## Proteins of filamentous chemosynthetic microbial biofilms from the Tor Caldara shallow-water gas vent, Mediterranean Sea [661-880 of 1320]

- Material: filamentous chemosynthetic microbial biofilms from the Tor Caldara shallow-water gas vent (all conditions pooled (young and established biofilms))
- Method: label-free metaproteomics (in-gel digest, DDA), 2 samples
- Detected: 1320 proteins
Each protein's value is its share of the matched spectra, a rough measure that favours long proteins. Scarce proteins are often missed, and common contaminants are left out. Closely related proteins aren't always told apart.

Rank,Symbol,Description,Matched species,Amount (%),Found in
661,HELGO_WM7207,Ferritin,uncultured Sulfurovum,0.034,2/2
662,HELGO_WM9810,Thioredoxin-like fold domain-containing protein,uncultured Sulfurovum,0.034,2/2
663,fabA,3-hydroxydecanoyl-[acyl-carrier-protein] dehydratase,Hydrogenovibrio crunogenus,0.034,1/2
664,HELGO_WM5222,Phosphoserine aminotransferase (EC),uncultured Sulfurovum,0.033,2/2
665,HELGO_WM4928,Adenylosuccinate lyase,uncultured Thiotrichaceae,0.033,2/2
666,dsrL,DsrL,Allochromatium vinosum,0.033,2/2
667,HELGO_WM21207,UDP-4-amino-4-deoxy-L-arabinose--oxoglutarate aminotransferase,uncultured Sulfurovum,0.032,2/2
668,HELGO_WM24857,UDP-glucose 6-dehydrogenase,uncultured Sulfurovum,0.032,2/2
669,HELGO_WM16756,"Metal chaperone, involved in Zn homeostasis, GTPase of COG0523 family",uncultured Sulfurovum,0.032,2/2
670,HELGO_WM22264,Chromosome (Plasmid) partitioning protein ParA,uncultured Sulfurovum,0.032,2/2
671,edd,Phosphogluconate dehydratase,uncultured Sulfurovum,0.032,2/2
672,nuoI,NADH-quinone oxidoreductase subunit I,uncultured Sulfurovum,0.032,2/2
673,CYCCA115_LOCUS13186,Oxygen-evolving enhancer protein 1,Cylindrotheca closterium,0.032,2/2
674,HELGO_WM46960,Conserved protein,uncultured Sulfurovum,0.032,2/2
675,HELGO_WM9161,Hemolysin,uncultured Sulfurovum,0.032,2/2
676,HELGO_WM6993,Type II secretion outermembrane pore forming protein (PulD),uncultured Sulfurovum,0.032,2/2
677,HELGO_WM47184,Fe-S cluster assembly protein SufE,uncultured Sulfurovum,0.032,2/2
678,HCH_01481,Putative Ser protein kinase,Hahella chejuensis,0.032,2/2
679,pnp,Polyribonucleotide nucleotidyltransferase,Hydrogenovibrio crunogenus,0.032,2/2
680,HELGO_WM18576,Succinate dehydrogenase flavoprotein subunit,uncultured Sulfurovum,0.032,2/2
681,HELGO_WM29127,3-deoxy-D-manno-octulosonic acid transferase,uncultured Sulfurovum,0.032,2/2
682,folD,Bifunctional protein FolD,Sulfurovum sp.,0.032,2/2
683,fcl,GDP-L-fucose synthase,uncultured Sulfurovum,0.032,2/2
684,HELGO_WM8955,"ATP phosphoribosyltransferase regulatory subunit, divergent variant (EC)",uncultured Sulfurovum,0.032,2/2
685,HELGO_WM7032,Enoyl-[acyl-carrier-protein] reductase,uncultured Sulfurovum,0.032,2/2
686,HELGO_WM12503,Lipoprotein,uncultured Sulfurovum,0.032,2/2
687,cysC,Adenylyl-sulfate kinase,Cereibacter sphaeroides,0.032,2/2
688,Alvin_1121,"Adenylylsulfate reductase, alpha subunit",Allochromatium vinosum,0.032,2/2
689,A0A6S6T3W4,Dynamin N-terminal domain-containing protein,uncultured Thiotrichaceae,0.031,1/2
690,HELGO_WM18936,Adenylate cyclase (EC),uncultured Thiotrichaceae,0.031,1/2
691,Tcr_1689,NAD-dependent epimerase/dehydratase,Hydrogenovibrio crunogenus,0.031,1/2
692,HELGO_WM31044,Molybdopterin molybdenumtransferase,uncultured Sulfurovum,0.031,2/2
693,HELGO_WM3796,DUF1722 domain-containing protein,uncultured Sulfurovum,0.031,2/2
694,dxr,1-deoxy-D-xylulose 5-phosphate reductoisomerase,uncultured Sulfurovum,0.031,2/2
695,HELGO_WM6215,D-3-phosphoglycerate dehydrogenase,uncultured Sulfurovum,0.031,2/2
696,HELGO_WM4201,Thioredoxin-like fold domain-containing protein,uncultured Sulfurovum,0.031,2/2
697,HELGO_WM20516,DNA topoisomerase (ATP-hydrolyzing),uncultured Sulfurovum,0.031,2/2
698,lgt,Phosphatidylglycerol--prolipoprotein diacylglyceryl transferase,uncultured Sulfurovum,0.031,2/2
699,TUBA2,Tubulin alpha-2 chain,Arabidopsis thaliana,0.031,2/2
700,rpoD,RNA polymerase sigma factor RpoD,Buchnera aphidicola,0.031,2/2
701,Tcr_0538,Phosphate transport system permease protein PstA,Hydrogenovibrio crunogenus,0.031,2/2
702,HELGO_WM14619,Chaperone protein ClpB,uncultured Sulfurovum,0.03,2/2
703,luxS,S-ribosylhomocysteine lyase,uncultured Sulfurovum,0.03,2/2
704,HELGO_WM89435,Ferredoxin-dependent glutamate synthase (EC),uncultured Sulfurovum,0.03,2/2
705,pckA,Phosphoenolpyruvate carboxykinase (ATP),Sulfurimonas denitrificans,0.03,2/2
706,cysS,Cysteine--tRNA ligase,uncultured Sulfurovum,0.03,2/2
707,HELGO_WM13005,Two-component regulator,uncultured Sulfurovum,0.03,2/2
708,GUITHDRAFT_64866,ATP synthase subunit beta,Guillardia theta,0.03,2/2
709,HELGO_WM9331,Arsenical pump membrane protein,uncultured Sulfurovum,0.03,2/2
710,hisD,Histidinol dehydrogenase,uncultured Thiotrichaceae,0.03,2/2
711,htpG,Chaperone protein HtpG,Sulfurovum sp.,0.03,2/2
712,HELGO_WM43664,Membrane-bound lytic murein transglycosylase B (EC),uncultured Sulfurovum,0.029,2/2
713,HELGO_WM9079,Adenylosuccinate lyase,uncultured Sulfurovum,0.029,2/2
714,murA,UDP-N-acetylglucosamine 1-carboxyvinyltransferase,uncultured Sulfurovum,0.029,2/2
715,HELGO_WM30049,Peptidyl-prolyl cis-trans isomerase,uncultured Sulfurovum,0.029,2/2
716,HELGO_WM1744,Lipoprotein,uncultured Sulfurovum,0.029,2/2
717,HELGO_WM22058,N-acetylmuramoyl-L-alanine amidase,uncultured Sulfurovum,0.029,2/2
718,HELGO_WM1812,Lipopolysaccharide export system ATP-binding protein LptB,uncultured Sulfurovum,0.029,2/2
719,HELGO_WM3934,Acetolactate synthase,uncultured Sulfurovum,0.029,2/2
720,rpsF,Small ribosomal subunit protein bS6,uncultured Sulfurovum,0.029,2/2
721,rplA,Large ribosomal subunit protein uL1,Hahella chejuensis,0.029,2/2
722,gcvP,Glycine dehydrogenase (decarboxylating),uncultured Thiotrichaceae,0.029,1/2
723,ilvC,Ketol-acid reductoisomerase (NADP(+)),Allochromatium vinosum,0.029,1/2
724,cpeA,R-phycoerythrin alpha chain,Aglaothamnion neglectum,0.029,1/2
725,HELGO_WM32728,"Phosphate ABC transporter, periplasmic phosphate-binding protein PstS (TC 3.A.1.7.1)",uncultured Thiotrichaceae,0.029,2/2
726,argJ,Arginine biosynthesis bifunctional protein ArgJ,uncultured Sulfurovum,0.029,2/2
727,HELGO_WM16836,Potassium channel protein,uncultured Sulfurovum,0.029,2/2
728,rpsJ,Small ribosomal subunit protein uS10,Hydrogenovibrio crunogenus,0.029,2/2
729,HELGO_WM33140,Uncharacterized protein,uncultured Sulfurovum,0.029,2/2
730,HELGO_WM17667,C4-type zinc ribbon domain-containing protein,uncultured Sulfurovum,0.029,2/2
731,HELGO_WM8660,Stomatin/prohibitin-family membrane protease subunit YbbK,uncultured Sulfurovum,0.029,2/2
732,HELGO_WM66437,"Urea ABC transporter, urea binding protein",uncultured Thiotrichaceae,0.028,2/2
733,HELGO_WM78028,ABC transporter,uncultured Sulfurovum,0.028,2/2
734,HELGO_WM33195,Polymer-forming cytoskeletal family protein,uncultured Sulfurovum,0.028,2/2
735,HELGO_WM18048,Phosphomannomutase )),uncultured Sulfurovum,0.028,2/2
736,tsf,Elongation factor Ts,Allochromatium vinosum,0.028,2/2
737,HELGO_WM20798,Acriflavin resistance protein,uncultured Sulfurovum,0.028,2/2
738,A0A6S6SWN1,Glutaredoxin domain-containing protein,uncultured Sulfurovum,0.028,2/2
739,HELGO_WM6163,L-aspartate oxidase,uncultured Sulfurovum,0.028,2/2
740,HELGO_WM40585,2-isopropylmalate synthase,uncultured Sulfurovum,0.028,2/2
741,prmA,Ribosomal protein L11 methyltransferase,uncultured Sulfurovum,0.028,2/2
742,HELGO_WM26830,Sulfite reduction-associated complex DsrMKJOP protein DsrM (= HmeC),uncultured Thiotrichaceae,0.028,2/2
743,HELGO_WM19993,Anaerobic dimethyl sulfoxide reductase chain C (EC),uncultured Thiotrichaceae,0.028,2/2
744,HELGO_WM3410,Cytochrome c oxidase polypeptide I (EC),uncultured Sulfurovum,0.027,2/2
745,purC,Phosphoribosylaminoimidazole-succinocarboxamide synthase,uncultured Sulfurovum,0.027,2/2
746,HELGO_WM13597,ADP-L-glycero-D-manno-heptose-6-epimerase (EC),uncultured Sulfurovum,0.027,2/2
747,HELGO_WM8116,Thioredoxin reductase (EC),uncultured Sulfurovum,0.027,2/2
748,HELGO_WM14766,COG0488: ATPase components of ABC transporters with duplicated ATPase domains,uncultured Sulfurovum,0.027,2/2
749,HELGO_WM37754,Methylenetetrahydrofolate reductase,uncultured Sulfurovum,0.027,2/2
750,rplL,Large ribosomal subunit protein bL12,uncultured Sulfurovum,0.027,2/2
751,HELGO_WM32586,M18 family aminopeptidase,uncultured Sulfurovum,0.027,2/2
752,HELGO_WM3490,Outer membrane protein beta-barrel domain-containing protein,uncultured Sulfurovum,0.027,2/2
753,HELGO_WM9724,Uncharacterized protein,uncultured Sulfurovum,0.027,2/2
754,leuD,3-isopropylmalate dehydratase small subunit,uncultured Sulfurovum,0.027,2/2
755,HELGO_WM16127,Coproporphyrinogen-III oxidase,uncultured Sulfurovum,0.027,2/2
756,glyA,Serine hydroxymethyltransferase,Allochromatium vinosum,0.027,2/2
757,HELGO_WM14298,Roadblock/LAMTOR2 domain-containing protein,uncultured Sulfurovum,0.027,2/2
758,rpsC,Small ribosomal subunit protein uS3,Hydrogenovibrio crunogenus,0.027,2/2
759,HELGO_WM23104,Ribonuclease I (EC),uncultured Sulfurovum,0.027,2/2
760,At1g07660,Histone H4,Arabidopsis thaliana,0.027,2/2
761,HELGO_WM20585,Polysaccharide export outer membrane protein,uncultured Sulfurovum,0.027,2/2
762,Tcr_1688,DegT/DnrJ/EryC1/StrS aminotransferase,Hydrogenovibrio crunogenus,0.027,1/2
763,argG,Argininosuccinate synthase,Hydrogenovibrio crunogenus,0.027,1/2
764,Tcr_1555,"Transcriptional regulator, LysR family",Hydrogenovibrio crunogenus,0.027,1/2
765,HELGO_WM4083,Oxidoreductase,uncultured Sulfurovum,0.027,2/2
766,secY,Protein translocase subunit SecY,uncultured Sulfurovum,0.027,2/2
767,obg,GTPase Obg,uncultured Sulfurovum,0.027,2/2
768,HELGO_WM22670,UDP-glucose dehydrogenase (EC),uncultured Sulfurovum,0.027,2/2
769,CYCCA115_LOCUS15121,Adenosylhomocysteinase,Cylindrotheca closterium,0.027,2/2
770,HELGO_WM6829,Lipoprotein thiredoxin,uncultured Sulfurovum,0.027,2/2
771,map,Methionine aminopeptidase,uncultured Sulfurovum,0.027,2/2
772,HELGO_WM52549,Succinyl-diaminopimelate desuccinylase,uncultured Sulfurovum,0.027,2/2
773,HELGO_WM38136,23S rRNA (Guanosine-2'-O-) -methyltransferase rlmB (EC),uncultured Sulfurovum,0.027,2/2
774,groES,Co-chaperonin GroES,uncultured Thiotrichaceae,0.027,2/2
775,leuA,2-isopropylmalate synthase,uncultured Thiotrichaceae,0.027,2/2
776,HELGO_WM26829,Sulfite reduction-associated complex DsrMKJOP protein DsrK (=HmeD),uncultured Thiotrichaceae,0.027,2/2
777,HELGO_WM26957,SCP-2 sterol transfer family protein,uncultured Sulfurovum,0.027,2/2
778,HELGO_WM59042,ATP-dependent hsl protease ATP-binding subunit HslU,uncultured Thiotrichaceae,0.027,2/2
779,HELGO_WM20747,mannose-1-phosphate guanylyltransferase,uncultured Sulfurovum,0.026,2/2
780,HELGO_WM11209,Methionine synthase,uncultured Sulfurovum,0.026,2/2
781,secF,Protein-export membrane protein SecF,uncultured Sulfurovum,0.026,2/2
782,apt,Adenine phosphoribosyltransferase,uncultured Sulfurovum,0.026,2/2
783,HELGO_WM16113,"Type I secretion system, outer membrane component LapE",uncultured Sulfurovum,0.026,2/2
784,HELGO_WM3689,"UDP-N-acetylmuramoylalanyl-D-glutamate--2,6-diami nopimelate ligase (EC)",uncultured Sulfurovum,0.026,2/2
785,HELGO_WM8210,Glutamate synthase,uncultured Sulfurovum,0.026,2/2
786,gatB,Aspartyl/glutamyl-tRNA(Asn/Gln) amidotransferase subunit B,Methylococcus capsulatus,0.026,2/2
787,HELGO_WM37590,Biotin carboxylase,uncultured Thiotrichaceae,0.026,2/2
788,secD,Protein translocase subunit SecD,Hydrogenovibrio crunogenus,0.026,2/2
789,HELGO_WM18863,"UDP-N-acetylglucosamine 4,6-dehydratase (EC)",uncultured Sulfurovum,0.025,1/2
790,CYCCA115_LOCUS14737,Fucoxanthin-chlorophyll a/c light-harvesting protein,Cylindrotheca closterium,0.025,1/2
791,rplI,Large ribosomal subunit protein bL9,uncultured Sulfurovum,0.025,2/2
792,HELGO_WM3179,Ferredoxin,uncultured Sulfurovum,0.025,2/2
793,folE,GTP cyclohydrolase 1,uncultured Sulfurovum,0.025,2/2
794,HELGO_WM94791,cysteine desulfurase,uncultured Sulfurovum,0.025,2/2
795,HELGO_WM4695,OmpA-like domain-containing protein,uncultured Sulfurovum,0.025,2/2
796,HELGO_WM18315,Nitrogen regulatory protein P-II,uncultured Sulfurovum,0.025,2/2
797,HELGO_WM16722,Oxidoreductase component of anaerobic dehydrogenases Chaperone protein TorD,uncultured Sulfurovum,0.025,2/2
798,Tcr_1957,Glutamate synthase,Hydrogenovibrio crunogenus,0.025,1/2
799,hemF,Oxygen-dependent coproporphyrinogen-III oxidase,Hydrogenovibrio crunogenus,0.025,1/2
800,Tcr_1101,Isocitrate dehydrogenase,Hydrogenovibrio crunogenus,0.025,1/2
801,alaS,Alanine--tRNA ligase,uncultured Thiotrichaceae,0.025,1/2
802,HELGO_WM16899,Methionine synthase,uncultured Thiotrichaceae,0.025,1/2
803,HELGO_WM14969,Peptidoglycan binding domain-containing protein,uncultured Thiotrichaceae,0.025,1/2
804,rpsK,Small ribosomal subunit protein uS11,Hahella chejuensis,0.025,1/2
805,aspS,Aspartate--tRNA(Asp/Asn) ligase,Hydrogenovibrio crunogenus,0.025,1/2
806,leuA,2-isopropylmalate synthase,Hydrogenovibrio crunogenus,0.025,1/2
807,nfo,Probable endonuclease 4,uncultured Sulfurovum,0.025,2/2
808,HELGO_WM2286,Lipoprotein,uncultured Sulfurovum,0.025,2/2
809,CYCCA115_LOCUS24419,"ATP synthase gamma chain, chloroplastic",Cylindrotheca closterium,0.025,2/2
810,HELGO_WM7358,Lipoprotein,uncultured Sulfurovum,0.025,2/2
811,HELGO_WM32608,"Membrane protein, putative",uncultured Sulfurovum,0.025,2/2
812,HELGO_WM8658,Delta-aminolevulinic acid dehydratase,uncultured Sulfurovum,0.025,2/2
813,HELGO_WM10219,UDP-4-amino-4-deoxy-L-arabinose--oxoglutarate aminotransferase (EC),uncultured Sulfurovum,0.025,2/2
814,HELGO_WM4080,phosphatidylserine decarboxylase,uncultured Sulfurovum,0.025,2/2
815,HELGO_WM4110,DNA recombination protein RmuC,uncultured Sulfurovum,0.025,2/2
816,purM,Phosphoribosylformylglycinamidine cyclo-ligase,uncultured Sulfurovum,0.025,2/2
817,HELGO_WM36859,"Two-component system response regulator, LytR/AlgR family",uncultured Sulfurovum,0.025,2/2
818,pyrC,Dihydroorotase,uncultured Sulfurovum,0.025,2/2
819,HELGO_WM8355,Dihydrolipoyl dehydrogenase,uncultured Thiotrichaceae,0.025,2/2
820,HELGO_WM11876,Signal peptidase I,uncultured Sulfurovum,0.024,2/2
821,HELGO_WM28870,Co-chaperone DjlA N-terminal domain-containing protein,uncultured Sulfurovum,0.024,2/2
822,HELGO_WM4840,Oligopeptide transport system permease protein OppB (TC 3.A.1.5.1),uncultured Sulfurovum,0.024,2/2
823,HELGO_WM79174,FAD dependent oxidoreductase domain-containing protein,uncultured Sulfurovum,0.024,2/2
824,HELGO_WM27501,hydroxymethylpyrimidine kinase,uncultured Sulfurovum,0.024,2/2
825,HELGO_WM32971,Campylobacter invasion antigen B (CiaB),uncultured Sulfurovum,0.024,2/2
826,hisC,Histidinol-phosphate aminotransferase,uncultured Sulfurovum,0.024,2/2
827,HELGO_WM62435,DUF58 domain-containing protein,uncultured Sulfurovum,0.024,2/2
828,HELGO_WM4220,dTDP-4-dehydrorhamnose reductase,uncultured Sulfurovum,0.024,2/2
829,HELGO_WM1294,Succinyl-diaminopimelate desuccinylase,uncultured Sulfurovum,0.024,2/2
830,HELGO_WM58538,UPF0323 domain-containing protein,uncultured Sulfurovum,0.024,2/2
831,tsf,Elongation factor Ts,uncultured Thiotrichaceae,0.024,2/2
832,Q8GUH3,Histone H2A,Arabidopsis thaliana,0.024,2/2
833,HELGO_WM12402,Sucrose phosphorylase (EC),uncultured Thiotrichaceae,0.024,2/2
834,clpX,ATP-dependent Clp protease ATP-binding subunit ClpX,Hydrogenovibrio crunogenus,0.024,2/2
835,accD,Acetyl-coenzyme A carboxylase carboxyl transferase subunit beta,uncultured Thiotrichaceae,0.024,2/2
836,HELGO_WM15115,Polymer-forming cytoskeletal protein,uncultured Sulfurovum,0.023,2/2
837,HELGO_WM24571,tRNA uridine 5-carboxymethylaminomethyl modification enzyme MnmG,uncultured Sulfurovum,0.023,2/2
838,HELGO_WM21141,Glutamate synthase,uncultured Sulfurovum,0.023,2/2
839,HELGO_WM4671,Chromosome (Plasmid) partitioning protein ParA,uncultured Sulfurovum,0.023,2/2
840,psaL,Photosystem I reaction center subunit XI,Cylindrotheca closterium,0.023,2/2
841,HELGO_WM10438,Octaprenyl diphosphate synthase -farnesyl diphosphate synthase ))),uncultured Sulfurovum,0.023,2/2
842,HELGO_WM5375,Tryptophan--tRNA ligase,uncultured Sulfurovum,0.023,2/2
843,argG,Argininosuccinate synthase,Sulfurimonas denitrificans,0.023,2/2
844,HELGO_WM15080,Iron-sulfur cluster carrier protein,uncultured Thiotrichaceae,0.023,2/2
845,Alvin_0315,Glyceraldehyde-3-phosphate dehydrogenase,Allochromatium vinosum,0.023,2/2
846,rpsB,Small ribosomal subunit protein uS2,Buchnera aphidicola,0.023,2/2
847,HELGO_WM49499,1-hydroxy-2-methyl-2-(E)-butenyl 4-diphosphate synthase (EC),uncultured Thiotrichaceae,0.023,1/2
848,Tcr_0455,Resistance-Nodulation-Cell Division (RND) superfamily transporter,Hydrogenovibrio crunogenus,0.023,1/2
849,nusG,Transcription termination/antitermination protein NusG,Hydrogenovibrio crunogenus,0.023,1/2
850,HELGO_WM7302,Pyruvate kinase,uncultured Sulfurovum,0.023,1/2
851,HELGO_WM17301,Cell division protein FtsH (EC),uncultured Sulfurovum,0.022,2/2
852,HELGO_WM745,Ribosomal protein S6 glutaminyl transferase,uncultured Sulfurovum,0.022,2/2
853,HELGO_WM14683,Probable ATP-binding protein YbiT,uncultured Sulfurovum,0.022,2/2
854,HELGO_WM9811,O-succinylhomoserine sulfhydrylase,uncultured Sulfurovum,0.022,2/2
855,HELGO_WM5675,Glutathione peroxidase,uncultured Sulfurovum,0.022,2/2
856,HELGO_WM21963,Membrane-bound lytic murein transglycosylase B (EC),uncultured Sulfurovum,0.022,2/2
857,recA,Protein RecA,Sulfurimonas denitrificans,0.022,2/2
858,HELGO_WM4272,DEAD-box ATP-dependent RNA helicase CshA (EC),uncultured Sulfurovum,0.022,2/2
859,HELGO_WM7124,Tyrosine-protein kinase Wzc (EC),uncultured Sulfurovum,0.022,2/2
860,HELGO_WM30034,Ferric uptake regulation protein,uncultured Sulfurovum,0.022,2/2
861,rny,Ribonuclease Y,Sulfurovum sp.,0.022,2/2
862,HELGO_WM8876,Nitrate/nitrite response regulator protein,uncultured Thiotrichaceae,0.022,2/2
863,HELGO_WM22666,Polysaccharide export outer membrane protein,uncultured Sulfurovum,0.022,2/2
864,hemC,Porphobilinogen deaminase,uncultured Sulfurovum,0.022,2/2
865,HELGO_WM4199,"N-succinyl-L,L-diaminopimelate aminotransferase alternative (EC)",uncultured Sulfurovum,0.022,2/2
866,hemE,Uroporphyrinogen decarboxylase,Sulfurovum sp.,0.022,2/2
867,HELGO_WM29317,HlyD family secretion protein,uncultured Sulfurovum,0.022,2/2
868,ppk,Polyphosphate kinase,uncultured Sulfurovum,0.022,2/2
869,HELGO_WM13104,Periplasmic protein,uncultured Sulfurovum,0.022,2/2
870,HELGO_WM2194,Peptidase,uncultured Sulfurovum,0.022,2/2
871,HELGO_WM5626,ABC transporter ATP binding protein,uncultured Sulfurovum,0.022,2/2
872,infC,Translation initiation factor IF-3,uncultured Sulfurovum,0.022,2/2
873,HELGO_WM21920,Tyrosine-protein kinase Wzc (EC),uncultured Sulfurovum,0.022,2/2
874,HELGO_WM14763,Lipoprotein,uncultured Sulfurovum,0.022,2/2
875,rplB,Large ribosomal subunit protein uL2,Hydrogenovibrio crunogenus,0.022,2/2
876,ppc,Phosphoenolpyruvate carboxylase,Hydrogenovibrio crunogenus,0.022,2/2
877,acsA,Acetyl-coenzyme A synthetase,Hydrogenovibrio crunogenus,0.022,2/2
878,HELGO_WM2345,Cysteine synthase,uncultured Sulfurovum,0.021,2/2
879,ydiU,Protein nucleotidyltransferase YdiU,uncultured Thiotrichaceae,0.021,2/2
880,HELGO_WM35931,Peptidase M42,uncultured Sulfurovum,0.021,2/2